== LSM8 (U6 snRNA-associated Sm-like protein LSm8), Homo sapiens (entries 1 to 266 of 800) ==

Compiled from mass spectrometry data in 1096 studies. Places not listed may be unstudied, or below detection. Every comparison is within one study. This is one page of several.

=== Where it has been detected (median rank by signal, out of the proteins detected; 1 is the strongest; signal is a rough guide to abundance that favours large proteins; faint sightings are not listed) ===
* teratoma	no. 160 of 3400 (1 study)
* glioblastoma primary cells	no. 180 of 3200 (1 study)
* mobilized peripheral blood CD34+ cells	no. 300 of 8300 (1 study)
* LN-18 cells	no. 160 of 2300 (1 study)
* leukemic stem/progenitor cells	no. 310 of 7800 (1 study)
* stem cell-derived islets	no. 310 of 4700 (1 study)
* neural retina	no. 150 of 810 (1 study)
* HMy2.C1R cells	no. 520 of 7700 (1 study)
* KYSE-270 cells	no. 630 of 8300 (1 study)
* hepatocyte-like cells	no. 410 of 3300 (1 study)
* patient-derived glioblastoma cells	no. 460 of 4100 (1 study)
* OV81.2 cells	no. 620 of 7200 (1 study)
* MDA-MB-415 cells	no. 490 of 4000 (1 study)
* CD4+ T cells	no. 680 of 7700 (3 studies, 630 to 1600)
* MFM223 and MDA-MB-231 cells	no. 660 of 6900 (1 study)
* colon cancer cells	no. 640 of 6100 (1 study)
* EBC-1 cells	no. 590 of 5000 (2 studies)
* iPSC-derived dopaminergic neurons	no. 810 of 8800 (1 study)
* hepatic progenitor cells	no. 500 of 3400 (1 study)
* colorectal cancer organoids	no. 700 of 6400 (1 study)
* AMO-1 cells	no. 660 of 5300 (1 study)
* hESC-derived organoids	no. 770 of 7200 (1 study)
* COR-L24 cells	no. 850 of 8500 (1 study)
* neural progenitor cells	no. 760 of 6500 (4 studies, 510 to 1500)
* kidney organoids	no. 590 of 3800 (2 studies, 570 to 610)
* rectal cancer	no. 600 of 4000 (1 study)
* HEK293T cells (Homo sapiens with Severe acute respiratory syndrome coronavirus 2)	no. 700 of 5200 (1 study)
* Merkel cell carcinoma xenograft tumor (Homo sapiens with Mus musculus)	no. 1000 of 11000 (1 study)
* cultured breast cell line	no. 820 of 6900 (1 study)
* TT cells	no. 890 of 8100 (1 study)
* lung adenocarcinoma cells	no. 750 of 5600 (3 studies, 680 to 2100)
* SK-N-BE(2)-C cells	no. 680 of 4700 (1 study)
* OPM-2 cells	no. 900 of 8100 (1 study)
* Huh7 xenograft tumor (Homo sapiens with Mus musculus)	no. 670 of 4400 (1 study)
* K562 cells	no. 770 of 5900 (20 studies, middle half 600 to 1400)
* jejunal enteroids	no. 830 of 6700 (1 study)
* striatum	no. 300 of 840 (1 study)
* MM.1S cells	no. 790 of 5600 (8 studies, middle half 680 to 1800)
* endometrium	no. 660 of 4000 (1 study)
* medulloblastoma	no. 930 of 7700 (2 studies, 880 to 990)
* BT-20 cells	no. 670 of 4000 (1 study)
* A2780 cells	no. 830 of 6100 (4 studies, 710 to 980)
* Jurkat cells	no. 850 of 6300 (16 studies, middle half 730 to 1200)
* HK-2 cells	no. 730 of 4600 (2 studies, 500 to 960)
* BeWo b30 cells	no. 680 of 4000 (1 study)
* Flp-In 293 cells	no. 940 of 7700 (1 study)
* NT2 cells	no. 850 of 6100 (2 studies, 340 to 1400)
* pheochromocytoma cells	no. 660 of 3600 (1 study)
* blastocyst	no. 840 of 5800 (1 study)
* OV231 cells	no. 940 of 7200 (1 study)
* medulloblastoma tumor	no. 1000 of 8300 (1 study)
* articular chondrocytes	no. 960 of 7200 (1 study)
* SU.86.86 cells	no. 1000 of 7900 (1 study)
* QH cells	no. 680 of 3500 (1 study)
* IMR-32 cells	no. 650 of 3200 (1 study)
* HEL cells	no. 860 of 5500 (1 study)
* SeAx cells	no. 680 of 3500 (1 study)
* skull	no. 760 of 4200 (2 studies, 460 to 1100)
* T cells	no. 640 of 3000 (5 studies, 490 to 1300)
* A431 cells	no. 950 of 6200 (4 studies, 500 to 1300)
* MOLM-13 cells	no. 920 of 5800 (3 studies, 710 to 1800)
* AC16 cells	no. 980 of 6500 (2 studies, 860 to 1100)
* memory T cells	no. 910 of 5500 (1 study)
* HEK293 Flp-In cells	no. 1100 of 8400 (1 study)
* H460 cells	no. 860 of 4800 (2 studies, 850 to 860)
* LP-1 cells	no. 1100 of 8100 (1 study)
* ventricular zone	no. 630 of 2600 (1 study)
* B cells	no. 560 of 2000 (1 study)
* iPSC-derived cardiomyocyte differentiation culture	no. 830 of 4400 (1 study)
* epidermis	no. 640 of 2600 (1 study)
* colon organoids	no. 730 of 3300 (3 studies, 650 to 2300)
* SH-SY5Y cells	no. 1100 of 7100 (14 studies, middle half 770 to 1600)
* umbilical cord blood	no. 600 of 2200 (1 study)
* differentiated neurons	no. 720 of 3200 (1 study)
* transplanted colon organoids	no. 880 of 4700 (1 study)
* medial ganglionic eminence	no. 360 of 760 (1 study)
* telencephalic organoids	no. 990 of 5900 (1 study)
* jejunal enterocytes	no. 1000 of 6200 (1 study)
* naive T cells	no. 950 of 5400 (1 study)
* LUHMES cells	no. 900 of 4700 (2 studies, 730 to 1100)
* neuroepithelial stem cells	no. 740 of 3200 (1 study)
* MDA-MB-436 cells	no. 530 of 1600 (1 study)
* dermal interstitial fluid	no. 470 of 1300 (1 study)
* OVCAR-3 cells	no. 1100 of 7300 (3 studies, 750 to 1700)
* BE(2)-C cells	no. 980 of 5400 (2 studies, 820 to 1100)
* cortical plate	no. 670 of 2600 (1 study)
* neurons	no. 1000 of 5800 (1 study)
* induced pluripotent stem cells	no. 1100 of 7000 (18 studies, middle half 880 to 1500)
* peripheral blood mononuclear cells	no. 1000 of 5700 (4 studies, 650 to 2300)
* ChiPS4 cells	no. 840 of 3900 (1 study)
* colorectal adenoma	no. 980 of 5200 (2 studies, 500 to 1500)
* double-positive cells	no. 1000 of 5800 (1 study)
* vertebra	no. 1000 of 5700 (1 study)
* HEK293A cells	no. 910 of 4400 (1 study)
* Expi293F cells	no. 800 of 3400 (1 study)
* OE33 cells	no. 930 of 4600 (2 studies, 220 to 1700)
* melanoma	no. 1200 of 7300 (3 studies, 940 to 3200)
* DKFZ-BT40 cells	no. 1100 of 5600 (1 study)
* CD8+ T cells	no. 720 of 2600 (3 studies, 660 to 1600)
* IMR-90 cells	no. 1200 of 7500 (1 study)
* IGROV1 cells	no. 1000 of 5200 (1 study)
* SUP-T1 cells	no. 740 of 2700 (2 studies, 570 to 900)
* HAP1 cells	no. 1200 of 6700 (10 studies, middle half 850 to 1400)
* chronic lymphocytic leukemia cells	no. 890 of 3800 (3 studies, 500 to 1200)
* iPSC-derived midbrain dopaminergic neurons	no. 1200 of 6800 (2 studies, 340 to 2000)
* dorsal subventricular zone	no. 400 of 770 (1 study)
* lateral ganglionic eminence	no. 410 of 770 (1 study)
* DKFZ-BT66 cells	no. 1100 of 5700 (1 study)
* iPSC-derived midbrain progenitor cells	no. 1200 of 6700 (1 study)
* gastric tumor tissue immune cells	no. 600 of 1600 (1 study)
* peripheral blood leukemia cells	no. 1100 of 5600 (3 studies, 1000 to 1500)
* HMEC-1 cells	no. 860 of 3300 (1 study)
* bone marrow leukemic blasts	no. 700 of 2200 (1 study)
* SK-MEL-147 cells	no. 1300 of 8000 (1 study)
* BT-474 cells	no. 1200 of 6100 (3 studies, 910 to 3200)
* skin tumor	no. 1200 of 6500 (1 study)
* MKL-1 cells (Homo sapiens with Merkel cell polyomavirus)	no. 940 of 3900 (1 study)
* skin organoid epidermis	no. 1300 of 7100 (1 study)
* LPS141 cells	no. 1200 of 6600 (1 study)
* HCC1937 cells	no. 980 of 4100 (1 study)
* HSC-6 cells	no. 870 of 3200 (1 study)
* OVSAHO cells	no. 1100 of 5000 (1 study)
* A549-ACE2 cells (Homo sapiens with Severe acute respiratory syndrome-related coronavirus)	no. 1200 of 5700 (1 study)
* differentiated neural progenitor cells	no. 1200 of 5900 (1 study)
* MV4-11 cells	no. 1200 of 6000 (5 studies, 600 to 1800)
* induced neurons	no. 1200 of 5900 (5 studies, 790 to 2500)
* ES-2 cells	no. 1100 of 4800 (1 study)
* BEAS-2B cells	no. 790 of 2500 (3 studies, 660 to 940)
* AML cells	no. 1200 of 6000 (3 studies, 860 to 3200)
* microglia	no. 1300 of 7200 (1 study)
* cerebellar cortex	no. 440 of 790 (1 study)
* sputum	no. 800 of 2600 (1 study)
* placenta	no. 710 of 2000 (2 studies, 530 to 890)
* pancreatic cancer cells	no. 1300 of 7000 (2 studies, 1100 to 1600)
* HEK293 cells	no. 1200 of 6000 (46 studies, middle half 840 to 1900)
* NLF cells	no. 960 of 3600 (1 study)
* BLM cells	no. 1400 of 7700 (1 study)
* pelvis	no. 1200 of 5400 (1 study)
* SW1463 cells	no. 1500 of 8600 (1 study)
* SD-1 cells	no. 1200 of 5700 (1 study)
* SW620 cells	no. 1300 of 6500 (5 studies, 720 to 5000)
* endothelial colony forming cells	no. 1500 of 8300 (1 study)
* PeTa cells	no. 990 of 3700 (1 study)
* SKM-1 cells	no. 1300 of 6000 (1 study)
* brain endothelial cells	no. 1500 of 8500 (1 study)
* subplate	no. 470 of 830 (1 study)
* LGG275 astrocytoma cells	no. 1200 of 5300 (1 study)
* spinal cord	no. 470 of 820 (1 study)
* OCI-AML3 cells	no. 1100 of 4300 (3 studies, 910 to 1700)
* prostate cancer cells	no. 1500 of 8400 (2 studies)
* WaGa cells (Homo sapiens with Merkel cell polyomavirus)	no. 1100 of 4200 (1 study)
* vertebral bone marrow	no. 460 of 760 (1 study)
* T-ALL cells	no. 1100 of 4800 (2 studies, 880 to 1400)
* H1975 cells	no. 910 of 3000 (1 study)
* Ramos cells	no. 1100 of 4500 (5 studies, 590 to 4400)
* Huh-7 Lunet cells	no. 860 of 2700 (1 study)
* SK-N-BE(2) cells	no. 1300 of 6600 (2 studies, 800 to 1900)
* H1792 cells	no. 900 of 2900 (1 study)
* astrocytes	no. 1100 of 4000 (3 studies, 1000 to 2800)
* iPS cells	no. 970 of 3400 (5 studies, 670 to 1500)
* stratum corneum	no. 1000 of 3500 (1 study)
* THP-1 cells	no. 1100 of 4600 (18 studies, middle half 710 to 1500)
* iPSC-derived cardiac cells	no. 1400 of 6800 (1 study)
* MO3.13 cells	no. 720 of 1800 (2 studies, 670 to 780)
* cortical neurons	no. 780 of 2200 (1 study)
* KCNR cells	no. 1600 of 8700 (1 study)
* cardiac endothelial cells	no. 1600 of 8400 (1 study)
* umbilical vein endothelial cells	no. 1200 of 5400 (5 studies, 1000 to 1700)
* Huh7 cells	no. 1400 of 7200 (11 studies, middle half 1000 to 3000)
* iPSC-derived cardiomyocytes	no. 1300 of 6100 (6 studies, 690 to 2200)
* mammary xenograft tumor (Homo sapiens with Mus musculus)	no. 1500 of 8100 (1 study)
* AGS cells	no. 1200 of 5300 (3 studies, 1200 to 1300)
* Huh7 cells (Homo sapiens with SARS coronavirus)	no. 1400 of 6500 (1 study)
* patient-derived tumoroids	no. 1400 of 6600 (1 study)
* MM6 cells	no. 1300 of 5900 (1 study)
* iPSC-derived endothelial cells	no. 1400 of 6700 (1 study)
* jejunal mucosa	no. 1400 of 6400 (1 study)
* HEK293T cells	no. 1300 of 5300 (46 studies, middle half 990 to 1800)
* 22Rv1 cells	no. 1200 of 5100 (8 studies, middle half 960 to 1900)
* coronary artery endothelial cells	no. 1100 of 3900 (4 studies, 700 to 1300)
* MAST109 cells	no. 1600 of 8700 (1 study)
* bone marrow plasma cells	no. 1200 of 4900 (2 studies, 920 to 1600)
* cerebellar white matter	no. 530 of 890 (1 study)
* EOL-1 cells	no. 1400 of 5900 (1 study)
* induced hepatocytes	no. 1400 of 5900 (1 study)
* naive B cells	no. 1000 of 3300 (2 studies, 900 to 1100)
* U251 cells	no. 1300 of 5400 (3 studies, 930 to 2000)
* OMM2.5 cells	no. 1000 of 3400 (1 study)
* liver endothelial cells	no. 1600 of 8400 (1 study)
* kidney endothelial cells	no. 1700 of 8500 (1 study)
* oral squamous cell carcinoma tissue	no. 740 of 1700 (1 study)
* conventional CD4+ T cells	no. 990 of 3000 (1 study)
* LOUCY cells	no. 1100 of 3600 (1 study)
* A549-ACE2 cells (Homo sapiens with Severe acute respiratory syndrome coronavirus 2)	no. 1400 of 5700 (3 studies, 1300 to 3900)
* H441 cells	no. 1600 of 7600 (3 studies, 810 to 1900)
* KG-1 cells	no. 1400 of 6000 (1 study)
* intestinal epithelial cell monolayers	no. 1400 of 5500 (1 study)
* HT-1080 cells	no. 1500 of 6600 (4 studies, 790 to 3000)
* HT-29 cells	no. 1700 of 8300 (4 studies, 1300 to 2200)
* lung endothelial cells	no. 1700 of 8500 (1 study)
* germinal vesicle oocytes	no. 1400 of 6000 (1 study)
* HUVEC-CS cells	no. 1400 of 5900 (1 study)
* AML blasts	no. 1400 of 5800 (2 studies, 1200 to 1600)
* ovary	no. 1100 of 3600 (2 studies, 900 to 1300)
* SK-MEL-2 cells	no. 1500 of 6600 (1 study)
* HUVEC	no. 1600 of 7500 (4 studies, 1300 to 2000)
* ACH-3P cells	no. 950 of 2600 (1 study)
* 2-cell embryo	no. 1500 of 6100 (1 study)
* Panc-1 cells	no. 1400 of 5600 (8 studies, middle half 1200 to 2400)
* Mast97 cells	no. 1700 of 8700 (1 study)
* PL-21 cells	no. 1400 of 5700 (1 study)
* iPSC-derived neurons	no. 1500 of 6600 (5 studies, 440 to 1600)
* exocrine pancreas	no. 1400 of 5800 (2 studies, 1000 to 1800)
* HL-60 cells	no. 1400 of 5500 (4 studies, 570 to 2200)
* thyroid gland	no. 1200 of 4000 (3 studies, 950 to 1400)
* intrahepatic cholangiocarcinoma cell lines	no. 970 of 2700 (1 study)
* MCF7 cells	no. 1300 of 4600 (27 studies, middle half 870 to 1800)
* regulatory T cells	no. 1100 of 3100 (1 study)
* HPB-ALL cells	no. 1100 of 3200 (1 study)
* KURAMOCHI cells	no. 1400 of 5100 (1 study)
* gingival crevicular fluid (Homo sapiens with microbial community)	no. 950 of 2500 (1 study)
* cardiac organoids	no. 1400 of 5200 (2 studies)
* JHOC-5 cells	no. 1600 of 6900 (2 studies, 1400 to 1800)
* cerebral organoids	no. 1500 of 5700 (8 studies, middle half 1000 to 1600)
* A549-ACE2 cells	no. 1500 of 5700 (3 studies, 1200 to 3800)
* SK-BR-3 cells	no. 1400 of 5600 (3 studies, 600 to 3100)
* SK-MEL-239 cells	no. 1300 of 4700 (1 study)
* embryonic stem cells	no. 1600 of 7100 (6 studies, 510 to 4000)
* OCI-AML2 cells	no. 1400 of 5200 (2 studies, 950 to 1900)
* NCI-H1975 cells	no. 1400 of 5500 (2 studies, 1200 to 1700)
* TIG-3 cells	no. 1600 of 6700 (1 study)
* NIH:OVCAR-3 cells	no. 1400 of 4900 (1 study)
* pluripotent stem cells	no. 1500 of 5600 (1 study)
* THP-1 macrophages	no. 1200 of 4000 (8 studies, middle half 790 to 1800)
* epidermis of skin equivalent	no. 1200 of 3700 (1 study)
* nasal secretions	no. 730 of 1400 (1 study)
* head and neck squamous cell carcinoma tumor	no. 1900 of 9200 (1 study)
* blood neutrophils	no. 1200 of 3900 (8 studies, middle half 850 to 1700)
* H1299 cells	no. 1500 of 5900 (2 studies, 980 to 2100)
* ALL-SIL cells	no. 1100 of 3300 (1 study)
* gingival fibroblasts (Homo sapiens with Human alphaherpesvirus 1)	no. 1400 of 5200 (1 study)
* SCC-25 cells	no. 1100 of 3300 (1 study)
* ReN-derived astrocytes	no. 960 of 2300 (1 study)
* blood outgrowth endothelial cells	no. 1800 of 8300 (1 study)
* Caki-2 cells	no. 910 of 2100 (2 studies, 500 to 1300)
* frontal lobe	no. 1100 of 3000 (1 study)
* RCC4 cells	no. 1600 of 6300 (1 study)
* MD55A3 cells	no. 1700 of 7700 (1 study)
* brainstem organoids	no. 1100 of 3000 (1 study)
* PEER cells	no. 1200 of 3400 (1 study)
* CD3+ T cells	no. 1100 of 3100 (1 study)
* PC-3 cells	no. 1600 of 6600 (8 studies, middle half 1300 to 1900)
* KARPAS-45 cells	no. 1200 of 3400 (1 study)
* NT2-D1 cells	no. 1400 of 4800 (1 study)
* neural stem cells	no. 1800 of 8400 (2 studies, 1400 to 2300)
* ML-2 cells	no. 1500 of 5800 (1 study)
* gastric cancer cell lines	no. 1800 of 7500 (1 study)
* ovarian tumor	no. 1700 of 7300 (3 studies, 1200 to 2100)
* granulosa cells	no. 1500 of 5200 (2 studies, 1100 to 1800)
* RKO cells	no. 1700 of 7000 (5 studies, 970 to 4400)
* RPE1 cells	no. 1400 of 4600 (3 studies, 1200 to 2500)
* induced regulatory T cells	no. 1200 of 3500 (1 study)
* HD-MB03 cells	no. 1400 of 4300 (2 studies, 670 to 2000)
* iPSC-derived podocytes	no. 1200 of 3400 (1 study)
* NB4 cells	no. 1400 of 4900 (2 studies, 1200 to 1600)
* NCI-H1650 cells	no. 1200 of 3300 (1 study)